## Papolg (Poly(A) polymerase gamma) in Mus musculus

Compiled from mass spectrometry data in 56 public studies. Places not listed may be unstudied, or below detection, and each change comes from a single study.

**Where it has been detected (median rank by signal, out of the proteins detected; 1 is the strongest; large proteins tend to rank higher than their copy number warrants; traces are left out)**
* Hepa 1-6 cells  rank 1700 of 7800 (1 study)
* spermatocytes  rank 2500 of 7000 (1 study)
* CGR8 cells  rank 2500 of 6000 (1 study)
* activated CD4+ T cells  rank 2200 of 4600 (2 studies, 2100 to 2300)
* colon (Mus musculus with Citrobacter rodentium)  rank 2300 of 4700 (1 study)
* NIH-3T3 cells  rank 2800 of 5700 (1 study)
* round spermatids  rank 3300 of 7000 (1 study)
* embryonic stem cells  rank 3100 of 5900 (12 studies, middle half 3000 to 4200)
* spermatogonia  rank 3800 of 7300 (1 study)
* CD8+ T cells  rank 3900 of 7700 (3 studies, 3200 to 4900)
* Th2 cells  rank 4000 of 7200 (1 study)
* anterior presomitic mesoderm  rank 4100 of 7500 (1 study)
* gastruloids  rank 3500 of 5500 (1 study)
* somites  rank 4400 of 7500 (1 study)
* cytotoxic T cells  rank 3900 of 6000 (1 study)
* B16-F10 cells  rank 4400 of 7400 (1 study)
* posterior presomitic mesoderm  rank 4400 of 7400 (1 study)
* activated B cells  rank 4600 of 7800 (2 studies, 4300 to 4900)
* primary neurons  rank 5000 of 9200 (1 study)
* CD4+ T cells  rank 4500 of 7200 (2 studies, 4100 to 4800)
* testis  rank 4900 of 8600 (3 studies, 420 to 5900)
* MIN6 cells  rank 4900 of 8300 (1 study)
* B cells  rank 4800 of 7500 (1 study)
* pluripotent stem cells  rank 4700 of 7000 (1 study)
* hematopoietic progenitor cells  rank 4600 of 6600 (1 study)
* colon epithelial cells  rank 5100 of 7700 (1 study)
* embryonic fibroblasts  rank 5200 of 7700 (1 study)
* thymus  rank 5500 of 8000 (1 study)

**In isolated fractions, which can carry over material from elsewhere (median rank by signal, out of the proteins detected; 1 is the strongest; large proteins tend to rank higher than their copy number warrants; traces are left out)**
* embryonic stem cells, chromatin  rank 2100 of 7900 (1 study)

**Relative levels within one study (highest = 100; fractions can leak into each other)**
* fractions of neural stem cells: nucleus 100, whole 63, cytosol 39

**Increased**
* primary B cells from mouse lymph nodes, activated in culture; LPS + IL-4 stimulation vs naive: 2.8x (n=3)
* primary B cells from mouse lymph nodes; activated vs naive: 4.2x (n=3)
* CD19+ B cells sorted from lymph nodes of adult C57BL/6 mice; LPS and IL-4 (24 h) vs naive: 1.6x (n=3)
* B cells purified from lymph nodes of adult C57BL/6 mice; anti-CD40 + IL-4 (40 h) vs naive: 1.7x (n=3)
* B cells purified from lymph nodes of adult C57BL/6 mice; anti-IgM (40 h) vs naive: 3.1x (n=3)
* B cells purified from lymph nodes of adult C57BL/6 mice; anti-IgM + anti-CD40 (40 h) vs naive: 3.1x (n=3)
* B cells purified from lymph nodes of adult C57BL/6 mice; anti-IgM + anti-CD40 + IL-4 (40 h) vs naive: 3.3x (n=3)
* B cells purified from lymph nodes of adult C57BL/6 mice; anti-IgM + IL-4 (40 h) vs naive: 3.4x (n=3)
* CD8+ T cells from wild-type mice; CD3/CD28 stimulation for 48 h vs not stimulated, Foxk1 knockout: 1.9x (n=4)
* EpCAM+ colonic epithelial cells sorted from distal colon of C57BL/6 mice; CRM12 C. rodentium-attached cells (6 dpi) vs uninfected: 1.4x (n=3)
* MutuDC dendritic cell line from mouse; CpG vs mock: 2.2x (n=3)

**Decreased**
* splenic CD23+ B cells from mice, purified and stimulated in vitro; TLR9 ligand added vs none, in wild-type B cells stimulated with anti-IgM and anti-CD40: 1.4x (n=4)
* splenic CD23+ B cells from mice, purified and stimulated in vitro; TLR9 ligand added vs none, in Rock1 knockout B cells stimulated with anti-IgM and anti-CD40: 1.6x (n=4)
* cytoplasmic fraction of bone marrow cells from INR leukemic mice co-cultured with bone marrow endothelial cells; Compound 27 Elovl1 inhibitor (5 days) vs vehicle: 1.7x (n=3)
* mouse embryonic fibroblasts and early iPSC colonies during reprogramming with Yamanaka factors; CYLD-deficient vs wild-type, day 3 of reprogramming: 1.7x (n=3)
* mouse E14Tg2a embryonic stem cells; epiblast-like stem cells (72 h) vs 2iL ground state: quantified only in 2iL ground state (n=3)
* mouse embryonic stem cell-derived gastruloids; 120 h vs 0 h: 1.6x (n=3)
* cultured primary mouse mast cells; IL-4 and IL-33 vs untreated: 1.5x (n=4)
* mouse MBEC4 brain microvascular endothelial cells; low arginine vs normal arginine medium, both with GCN2iB: 1.9x (n=3)
* mouse MBEC4 brain microvascular endothelial cells; GCN2iB vs DMSO, in low arginine medium: 1.7x (n=3)
* sorted male germ cells from mouse testis; early pachytene vs zygotene spermatocytes: 1.6x (n=3)

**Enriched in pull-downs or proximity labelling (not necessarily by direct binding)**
* streptavidin pull-downs of biotinylated proteins from nuclei of mouse embryonic stem cells; full-length ZFP57-TurboID pull-down vs TurboID alone: 2.1x (n=4)
* streptavidin pull-downs of biotinylated proteins from S-phase synchronized mouse NIH3T3 cells; MCM2-TurboID pull-down vs control: quantified only in MCM2 (n=2)
* streptavidin pull-downs of biotinylated proteins from S-phase synchronized mouse NIH3T3 cells; POLE3-TurboID pull-down vs control: quantified only in POLE3 (n=2)

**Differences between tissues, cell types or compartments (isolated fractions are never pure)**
* mouse neural stem cells; nucleus vs whole cell input: 1.5x higher (n=4)
* mouse neural stem cells; nucleus vs cytosol: 2.4x higher (n=4)

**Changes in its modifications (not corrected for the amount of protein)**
* S509 phosphorylation (Q6PCL9): cultured hippocampal neurons from mouse embryos (DIV21); high KCl (56 mM, 5 min) vs low KCl (5.6 mM, 5 min): 1.9x higher (n=4)
* S651 phosphorylation (Q6PCL9): mouse Ba/F3 pro-B cells expressing JAK2; JAK2 V617F vs wild-type JAK2, both untreated: 5.3x lower (n=4)
* S651 phosphorylation (Q6PCL9): mouse Ba/F3 pro-B cells expressing JAK2; EPO vs untreated, wild-type JAK2: 6x lower (n=4)